Title: Vacuolar protein sorting-associated protein 41 homolog (Vps41) in Mus musculus

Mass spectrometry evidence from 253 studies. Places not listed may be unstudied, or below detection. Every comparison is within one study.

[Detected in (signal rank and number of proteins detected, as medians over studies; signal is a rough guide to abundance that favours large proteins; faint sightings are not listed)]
  dentate gyrus — rank 550 of 4700 (1 study)
  thalamus — rank 1700 of 8800 (1 study)
  liver-recruited macrophages — rank 1200 of 4600 (1 study)
  podocytes — rank 1700 of 7400 (1 study)
  Hepa 1-6 cells — rank 1700 of 7800 (1 study)
  preosteoclasts — rank 1600 of 5600 (1 study)
  right ventricle — rank 1500 of 5100 (1 study)
  pericytes — rank 1600 of 5000 (1 study)
  IMG microglial cells — rank 2100 of 7700 (2 studies, 1900 to 2200)
  epididymal white adipose tissue — rank 1800 of 5500 (2 studies, 1100 to 2400)
  right atrium — rank 1800 of 5500 (1 study)
  ML-1 cells — rank 2000 of 7000 (1 study)
  primary neurons — rank 2400 of 9200 (1 study)
  B cells — rank 2100 of 6800 (2 studies, 1000 to 3100)
  dorsal root ganglion — rank 2200 of 7900 (3 studies, 2200 to 2500)
  visceral adipose tissue — rank 2400 of 8700 (1 study)
  bone marrow-derived macrophages — rank 2000 of 6100 (9 studies, middle half 1900 to 2300)
  alveolar macrophages — rank 1600 of 4000 (1 study)
  bone marrow-derived dendritic cells — rank 1300 of 2600 (1 study)
  cultured hippocampal neurons — rank 1800 of 4400 (1 study)
  iKras PDAC cells — rank 1900 of 5100 (1 study)
  immortalized macrophages — rank 1900 of 4900 (1 study)
  cultured microglia — rank 2300 of 7000 (1 study)
  pelvis — rank 2200 of 6100 (1 study)
  fibroblasts — rank 2500 of 7900 (1 study)
  glomeruli — rank 2800 of 9700 (1 study)
  AML cells — rank 2200 of 5600 (1 study)
  colon epithelial cells — rank 2600 of 7700 (1 study)
  subcutaneous adipose tissue — rank 2400 of 6200 (2 studies, 2300 to 2500)
  femur — rank 2400 of 6200 (1 study)
  B16 cells — rank 2300 of 5600 (1 study)
  Hoxb8-derived macrophages — rank 2200 of 5100 (2 studies, 1900 to 2600)
  spleen B cells — rank 2500 of 5900 (2 studies, 2300 to 2700)
  activated B cells — rank 2900 of 7800 (2 studies, 2500 to 3200)
  N9 microglia — rank 2600 of 6300 (1 study)
  brain — rank 2700 of 6600 (21 studies, middle half 2400 to 3700)
  microglia — rank 2600 of 6100 (8 studies, middle half 2400 to 2800)
  blood myeloid cells — rank 2600 of 6000 (1 study)
  gonadal white adipocytes — rank 3000 of 7600 (1 study)
  striatum — rank 2900 of 7200 (4 studies, 2100 to 3800)
  lymph node T cells — rank 2900 of 7000 (1 study)
  left atrium — rank 2600 of 5500 (1 study)
  reticulocytes — rank 1800 of 2700 (1 study)
  bone marrow-derived dendritic cells (Mus musculus with Murine coronavirus) — rank 1800 of 2600 (1 study)
  B16-F10 cells — rank 3000 of 7400 (1 study)
  macrophages — rank 2600 of 5500 (2 studies, 2500 to 2800)
  MutuDC cells — rank 2900 of 6400 (1 study)
  spinal cord macrophages — rank 3300 of 8400 (1 study)
  cortical neurons — rank 2900 of 6500 (4 studies, 2200 to 3400)
  forebrain — rank 3100 of 7600 (1 study)
  peritoneal macrophages — rank 3000 of 6800 (1 study)
  nucleus pulposus — rank 2400 of 4300 (1 study)
  blood progenitor cells — rank 3400 of 8300 (1 study)
  heart — rank 2800 of 5600 (2 studies, 2600 to 3100)
  immortalized bone marrow-derived macrophages — rank 2700 of 5100 (3 studies, 2100 to 3200)
  prefrontal cortex — rank 3000 of 6200 (3 studies, 2900 to 3900)
  activated splenocytes — rank 2700 of 5000 (1 study)
  brain endothelial cells — rank 3300 of 7200 (1 study)
  bone marrow neutrophils — rank 2500 of 4200 (1 study)
  embryonic stem cells — rank 3200 of 7000 (8 studies, middle half 3000 to 3900)
  hippocampal neurons — rank 3300 of 7300 (2 studies, 2900 to 3800)
  brown adipose tissue — rank 3100 of 6300 (2 studies, 3000 to 3200)
  forearm bone — rank 3100 of 6400 (1 study)
  brainstem — rank 2800 of 5000 (2 studies, 2000 to 3500)
  cortical astrocytes — rank 3200 of 6500 (1 study)
  bone marrow inflammatory monocytes — rank 3200 of 6700 (1 study)
  spinal cord stem cell cultures — rank 2800 of 4900 (1 study)
  mast cells — rank 3300 of 6600 (1 study)
  hypothalamus — rank 3200 of 6300 (5 studies, 2600 to 4100)
  mini-oocytes — rank 3200 of 6000 (1 study)
  bEnd.3 cells — rank 3000 of 5600 (1 study)
  astrocytes — rank 3400 of 6800 (2 studies, 2800 to 3900)
  retina — rank 3300 of 6700 (2 studies, 2500 to 4100)
  MH22a cells — rank 3300 of 6300 (1 study)
  cerebral cortex — rank 3400 of 6700 (6 studies, 2400 to 4300)
  spleen — rank 3700 of 8100 (7 studies, 2200 to 4300)
  liver endothelial cells — rank 2600 of 4100 (1 study)
  embryo head — rank 3600 of 7400 (1 study)
  cancer-associated fibroblasts — rank 3100 of 5500 (1 study)
  hippocampus — rank 3100 of 5500 (13 studies, middle half 2500 to 3600)
  splenic red pulp macrophages — rank 3400 of 6400 (1 study)
  hepatoma cells — rank 3900 of 8600 (1 study)
  quadriceps muscle — rank 2700 of 4000 (1 study)
  diaphragm — rank 3300 of 6100 (1 study)
  subcutaneous white adipose tissue — rank 3500 of 6900 (2 studies, 1500 to 5600)
  BV-2 cells — rank 3400 of 6100 (4 studies, 1700 to 4100)
  Ba/F3 cells — rank 3100 of 5300 (2 studies, 2500 to 3800)
  testis — rank 3800 of 7800 (4 studies, 3200 to 5300)
  primary myoblasts — rank 3400 of 6000 (1 study)
  naive CD8+ T cells — rank 2800 of 4300 (1 study)
  embryonic fibroblasts — rank 3600 of 6900 (11 studies, middle half 2800 to 3800)
  Th2 cells — rank 3700 of 7200 (2 studies)
  bone marrow — rank 3800 of 7600 (2 studies, 3500 to 4100)
  tenocytes — rank 3400 of 6200 (1 study)
  MIN6 cells — rank 3300 of 5600 (2 studies, 2000 to 4600)
  cortical neurons (Mus musculus with West Nile virus) — rank 3100 of 4800 (1 study)
  marginal zone B cells — rank 3100 of 4900 (1 study)
  splenic marginal zone B cells — rank 3100 of 4900 (1 study)
  CD4+ T cells — rank 3800 of 7100 (3 studies, 3400 to 5000)
  T cells — rank 3700 of 6800 (2 studies, 3300 to 4200)
  skin fibroblasts — rank 3300 of 5400 (1 study)
  heart left ventricle — rank 3300 of 5100 (2 studies, 3100 to 3400)
  CD8+ T cells — rank 3800 of 6800 (5 studies, 2500 to 4900)
  C2C12 cells — rank 3900 of 7200 (1 study)
  peritoneal mast cells — rank 3200 of 4700 (1 study)
  mIMCD3 cells — rank 3400 of 5400 (1 study)
  jejunum — rank 4100 of 7600 (2 studies, 2700 to 5500)
  γδT17 cells — rank 3700 of 6100 (1 study)
  lung — rank 4100 of 7400 (6 studies, 3600 to 4900)
  pancreatic cancer cells — rank 4000 of 7100 (1 study)
  pancreas — rank 4300 of 7900 (1 study)
  spermatogonia — rank 4100 of 7300 (1 study)
  anterior presomitic mesoderm — rank 4200 of 7500 (1 study)
  adipose tissue — rank 3900 of 6500 (1 study)
  liver — rank 4200 of 7300 (14 studies, middle half 3200 to 4600)
  cerebellum — rank 4000 of 6700 (4 studies, 2600 to 4800)
  liver sinusoidal endothelial cells — rank 4000 of 6500 (1 study)
  RAW264.7 cells — rank 3600 of 5300 (3 studies, 2600 to 3700)
  ovary — rank 4200 of 6900 (2 studies, 3500 to 4800)
  spinal cord neural stem cells — rank 3700 of 5400 (1 study)
  kidney — rank 4800 of 9000 (2 studies, 4600 to 5000)
  lung tumor — rank 3800 of 5500 (1 study)
  kidney glomerulus — rank 4800 of 8800 (1 study)
  NSC-34 cells — rank 4000 of 6300 (1 study)
  NIH-3T3 cells — rank 4200 of 6800 (2 studies, 4200 to 4300)
  spermatocytes — rank 4300 of 7000 (1 study)
  thymus — rank 4600 of 7900 (2 studies, 4400 to 4700)
  pluripotent stem cells — rank 4400 of 7000 (1 study)
  thoracic aorta — rank 4700 of 7900 (1 study)
  somites — rank 4600 of 7500 (1 study)
  posterior presomitic mesoderm — rank 4600 of 7400 (1 study)
  stomach — rank 4700 of 7700 (1 study)
  hematopoietic progenitor cells — rank 4400 of 6600 (1 study)
  muscle stem cells — rank 4500 of 6900 (1 study)
  Neuro-2a cells — rank 4700 of 7200 (2 studies, 4500 to 4800)
  round spermatids — rank 4600 of 7000 (1 study)
  sciatic nerve — rank 4600 of 7000 (3 studies, 3900 to 4800)
  colon — rank 5400 of 9400 (2 studies, 4700 to 6100)
  gonadal adipose tissue — rank 4500 of 6400 (1 study)
  lung fibroblasts — rank 4900 of 7100 (1 study)

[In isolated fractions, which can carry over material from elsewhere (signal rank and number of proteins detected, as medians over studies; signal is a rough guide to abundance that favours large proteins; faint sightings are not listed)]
  brain endothelial cells, extracellular vesicles — rank 540 of 4900 (1 study)
  bone marrow-derived dendritic cells, phagosomes — rank 530 of 2300 (1 study)
  spinal cord, insoluble fraction — rank 1100 of 3800 (1 study)
  cerebral cortex, synaptoneurosomes — rank 2100 of 8600 (1 study)
  hippocampus, synaptosomes — rank 2300 of 8100 (1 study)
  cerebral cortex, synaptosomes — rank 2400 of 8100 (1 study)

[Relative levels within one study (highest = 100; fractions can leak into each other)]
  cultured microglia 100, BV-2 cells 66, microglia 28
  brain 100, kidney 57, liver 53
  dorsal root ganglion 100, dorsal spinal cord 39, sciatic nerve 37, paw skin 28

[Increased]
  24 h starvation vs untreated [cultured Kras-driven mouse cancer cells (PMXS vector control line)]: 1.5× (n=3)
  lysolecithin lesion at 7 dpi vs no injection [corpus callosum of mice]: 1.7× (n=4)
  lysolecithin lesion at 14 dpi vs no injection [corpus callosum of mice]: 1.8× (n=5)
  Lonp1 siRNA knockdown (48 h) vs non-targeting siRNA [immortalized mouse embryonic fibroblasts]: quantified only in LONP1 KD (n=3)
  2iL to serum/LIF for 1 day vs 2iL [mouse E14Tg2a embryonic stem cells]: quantified only in SL day 1 (n=3)
  epiblast-like cells (48 h differentiation) vs naive embryonic stem cells, both wild type [epiblast-like cells differentiated for 48 h from mouse J1 embryonic stem cells vs naive mouse J1 embryonic stem cells cultured in 2i/LIF]: 2× (n=3)
  day 4 neutrophils vs day 0 progenitors, control cells [neutrophils differentiated from mouse Hoxb8 cells for 4 days vs mouse Hoxb8 cell-derived progenitors, before differentiation]: 1.6× (n=3)
  hepatocyte Tsc1 knockout with RagA GTP vs wild type [livers of adult female mice after 24 h fasting]: 1.4× (n=4)
  advanced NASH (fibrotic) vs normal [liver of mice]: 1.6× (n=8)
  old (24 months) vs young (3 months) [whole lung of C57BL/6 mice]: quantified only in old (n=4)
  32 °C vs 37 °C, both in 350 mOsm/l medium [quiescent primary lung fibroblasts from mice, grown to confluence in culture]: 1.6× (n=2)
  4F mini-oocytes (day 21) vs in vivo fully grown oocytes [oocyte-like cells (mini-oocytes) induced in culture from mouse embryonic stem cells vs fully grown oocytes collected from ovaries of mice]: 1.9× (n=3)
  8F mini-oocytes (day 21) vs in vivo fully grown oocytes [oocyte-like cells (mini-oocytes) induced in culture from mouse embryonic stem cells vs fully grown oocytes collected from ovaries of mice]: 1.6× (n=3)

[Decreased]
  LPS and IL-4 (24 h) vs naive [CD19+ B cells sorted from lymph nodes of adult C57BL/6 mice]: 1.9× (n=3)
  anti-IgM + anti-CD40 (40 h) vs naive [B cells purified from lymph nodes of adult C57BL/6 mice]: 1.8× (n=3)
  Ndufs4 knockout vs non-targeting control [allograft tumors of mouse melanoma cells grown in C57BL/6 mice]: 1.3× (n=4)

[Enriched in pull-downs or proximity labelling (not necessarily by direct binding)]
  LysoTag lysosome IP vs mock IP, wild-type VPS35 [anti-HA pull-downs from immortalized mouse embryonic fibroblasts]: 9.7× (n=6)
  LysoTag lysosome IP vs mock IP, VPS35 D620N [anti-HA pull-downs from immortalized mouse embryonic fibroblasts]: 11× (n=6)
  LysoTag lysosome IP vs mock IP [anti-HA pull-downs from homozygous VPS35 D620N knock-in mouse embryonic fibroblasts]: 7.2× (n=6)
  TMEM192-3xHA anti-HA LysoIP vs untagged background, cells without human APOE [anti-HA lysosome immunoprecipitates from mouse Neuro-2a neuroblastoma cells]: 9.6× (n=3)
  TMEM192-3xHA anti-HA LysoIP vs untagged background, cells expressing human APOE3 [anti-HA lysosome immunoprecipitates from mouse Neuro-2a neuroblastoma cells]: 17× (n=3)
  TMEM192-3xHA anti-HA LysoIP vs untagged background, cells expressing human APOE4 [anti-HA lysosome immunoprecipitates from mouse Neuro-2a neuroblastoma cells]: 11× (n=3)

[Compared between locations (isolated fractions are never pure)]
  dorsal spinal cord vs dorsal root ganglia [Mus musculus]: 2.5× lower (n=6)
  kidney vs brain [Mus musculus]: 1.8× lower (n=2)
  liver vs brain [Mus musculus]: 1.9× lower (n=2)